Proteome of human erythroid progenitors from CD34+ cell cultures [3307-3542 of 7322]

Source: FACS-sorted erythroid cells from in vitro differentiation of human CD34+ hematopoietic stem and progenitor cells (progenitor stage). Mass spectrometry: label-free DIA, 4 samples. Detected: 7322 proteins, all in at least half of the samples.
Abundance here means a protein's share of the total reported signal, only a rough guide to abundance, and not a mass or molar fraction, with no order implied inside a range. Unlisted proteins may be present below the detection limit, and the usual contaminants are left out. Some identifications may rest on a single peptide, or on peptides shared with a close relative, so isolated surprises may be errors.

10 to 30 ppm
  ABCC1 [P33527]
  ABRAXAS2 [Q15018]
  ABT1 [Q9ULW3]
  ACSL5 [Q9ULC5]
  ACSL6 [Q9UKU0]
  ACYP1 [P07311]
  AGFG1 [P52594]
  AGTRAP [Q6RW13]
  AIDA [Q96BJ3]
  AKAP8L [Q9ULX6]
  ALG1 [Q9BT22]
  ANKMY2 [Q8IV38]
  ANKRD27 [Q96NW4]
  ANKRD44 [Q8N8A2]
  AP3M2 [P53677]
  APBB1IP [Q7Z5R6]
  APOBR [Q0VD83]
  APOC4-APOC2 [K7ER74]
  APPL1 [Q9UKG1]
  ARFGEF1 [Q9Y6D6]
  ARHGAP25 [P42331]
  ARMC10 [Q8N2F6]
  ARMCX3 [Q9UH62]
  ASB6 [Q9NWX5]
  ASDURF [L0R819]
  ATXN3 [P54252]
  BAG5 [Q9UL15]
  BCAT1 [P54687]
  BCL7A [Q4VC05]
  BCS1L [Q9Y276]
  BMS1 [Q14692]
  BRD3 [Q15059]
  BUD13 [Q9BRD0]
  BUD23 [O43709]
  C11orf54 [Q9H0W9]
  C12orf57 [Q99622]
  C1orf50 [Q9BV19]
  CALCOCO1 [Q9P1Z2]
  CASP8 [Q14790]
  CBFB [Q13951]
  CCDC18 [Q5T9S5]
  CCNA2 [P20248]
  CCNH [P51946]
  CDK4 [P11802]
  CEP43 [O95684]
  CEP72 [Q9P209]
  CHCHD4 [Q8N4Q1]
  CHD1 [O14646]
  CHMP7 [Q8WUX9]
  CLASP2 [O75122]
  CLCC1 [Q96S66]
  COMMD3-BMI1 [R4GMX3]
  COMMD9 [Q9P000]
  COX15 [Q7KZN9]
  COX7A2L [O14548]
  CPD [O75976]
  CRK [P46108]
  CRLF3 [Q8IUI8]
  CRTAP [O75718]
  CST3 [P01034]
  CYBRD1 [Q53TN4]
  DCAF7 [P61962]
  DDX3Y [O15523]
  DDX55 [Q8NHQ9]
  DGCR6L [Q9BY27]
  DHRS1 [Q96LJ7]
  DNAJC13 [O75165]
  DUSP3 [P51452]
  E2F4 [Q16254]
  ELP3 [Q9H9T3]
  EMC7 [Q9NPA0]
  ERBIN [Q96RT1]
  ESF1 [Q9H501]
  EXOC5 [O00471]
  FADS1 [O60427]
  FAHD1 [Q6P587]
  FCF1 [Q9Y324]
  FN3KRP [Q9HA64]
  FTO [Q9C0B1]
  GALE [Q14376]
  GCDH [Q92947]
  GFI1B [Q5VTD9]
  GINS2 [Q9Y248]
  GK [P32189]
  GMDS [O60547]
  GNB4 [Q9HAV0]
  GNL2 [Q13823]
  GP1BB [P13224]
  GRIPAP1 [Q4V328]
  GTF2E2 [P29084]
  GTF2H2/GTF2H2C [Q13888]
  HEMGN [Q9BXL5]
  HMG20A [Q9NP66]
  HMMR [O75330]
  HSF1 [Q00613]
  IDH3B [O43837]
  ILVBL [A1L0T0]
  IRAG2 [Q12912]
  ISOC2 [Q96AB3]
  KRTCAP2 [Q8N6L1]
  L3MBTL2 [Q969R5]
  LACTB2 [Q53H82]
  LARS2 [Q15031]
  LEO1 [Q8WVC0]
  LMO2 [P25791]
  LNPK [Q9C0E8]
  LPCAT2 [Q7L5N7]
  LRP1 [Q07954]
  LRRC57 [Q8N9N7]
  MAN1A1 [P33908]
  MECP2 [P51608]
  MECR [Q9BV79]
  METTL14 [Q9HCE5]
  METTL2B [Q6P1Q9]
  METTL9 [Q9H1A3]
  MFSD1 [Q9H3U5]
  MIA3 [Q5JRA6]
  MICALL2 [Q8IY33]
  MIER1 [Q8N108]
  MLH1 [P40692]
  MRPL2 [Q5T653]
  MSTO1 [Q9BUK6]
  MT-ND4 [P03905]
  MTSS1 [O43312]
  MYO18A [Q92614]
  MZT2B [Q6NZ67]
  NAF1 [Q96HR8]
  NAGA [P17050]
  NAXE [Q8NCW5]
  NDRG1 [Q92597]
  NDUFA3 [O95167]
  NECAP2 [Q9NVZ3]
  NEDD4L [Q96PU5]
  NELFA [Q9H3P2]
  NEU1 [Q99519]
  NFS1 [Q9Y697]
  NIPSNAP1 [Q9BPW8]
  NT5DC1 [Q5TFE4]
  NUDT19 [A8MXV4]
  NUMB [P49757]
  OGFOD1 [Q8N543]
  ORC5 [O43913]
  OTULIN [Q96BN8]
  PARVG [Q9HBI0]
  PEX3 [P56589]
  PIGQ [Q9BRB3]
  PIH1D1 [Q9NWS0]
  PIK3R6 [Q5UE93]
  PM20D2 [Q8IYS1]
  PNKD [Q8N490]
  POLG2 [Q9UHN1]
  POLR1F [Q3B726]
  POLR1G [O15446]
  POLR3D [P05423]
  POP7 [O75817]
  PRKAB1 [Q9Y478]
  PROSER2 [Q86WR7]
  PRPF18 [Q99633]
  PRPSAP1 [Q14558]
  PTGR3 [Q8N4Q0]
  PTRH2 [Q9Y3E5]
  RAF1 [P04049]
  RBMS1 [P29558]
  RCC1L [Q96I51]
  RETREG2 [Q8NC44]
  RNF214 [Q8ND24]
  RTCA [O00442]
  RUNX3 [Q13761]
  RWDD4 [Q6NW29]
  RYBP [Q8N488]
  SCAF8 [Q9UPN6]
  SCO2 [O43819]
  SDAD1 [Q9NVU7]
  SEC24D [O94855]
  SEC63 [Q9UGP8]
  SELENOT [P62341]
  SERINC3 [Q13530]
  SGPL1 [O95470]
  SHC1 [P29353]
  SHOC2 [Q9UQ13]
  SLTM [Q9NWH9]
  SMAP1 [Q8IYB5]
  SNAPIN [O95295]
  SNIP1 [Q8TAD8]
  SNX17 [Q15036]
  SNX9 [Q9Y5X1]
  SPAST [Q9UBP0]
  SPG21 [Q9NZD8]
  SPNS1 [Q9H2V7]
  SSU72 [Q9NP77]
  STAMBP [O95630]
  STX12 [Q86Y82]
  STX5 [Q13190]
  STXBP5 [Q5T5C0]
  SUPT4H1 [P63272]
  SURF1 [Q15526]
  SVBP [Q8N300]
  TAL1 [P17542]
  TATDN1 [Q6P1N9]
  TBXAS1 [P24557]
  TCF20 [Q9UGU0]
  TEX264 [Q9Y6I9]
  TFB2M [Q9H5Q4]
  TFDP1 [Q14186]
  TFIP11 [Q9UBB9]
  TIMM23 [O14925]
  TMEM161A [Q9NX61]
  TMEM230 [Q96A57]
  TMEM9B [Q9NQ34]
  TMUB1 [Q9BVT8]
  TMUB2 [Q71RG4]
  TNIP2 [Q8NFZ5]
  TOR1A [O14656]
  TOX4 [O94842]
  TPRKB [Q9Y3C4]
  TRABD [Q9H4I3]
  TRIO [O75962]
  TRMT1L [Q7Z2T5]
  TSSC4 [Q9Y5U2]
  UBE2O [Q9C0C9]
  UBE4A [Q14139]
  UMAD1 [C9J7I0]
  USE1 [Q9NZ43]
  VAC14 [Q08AM6]
  VCPIP1 [Q96JH7]
  WASHC2A [Q641Q2]
  WIPF1 [O43516]
  WNT7B [P56706]
  WRNIP1 [Q96S55]
  YIF1B [Q5BJH7]
  YIPF5 [Q969M3]
  YOD1 [Q5VVQ6]
  ZC3HAV1L [Q96H79]
  ZNF593 [O00488]
  ZNF622 [Q969S3]
  ZNHIT6 [Q9NWK9]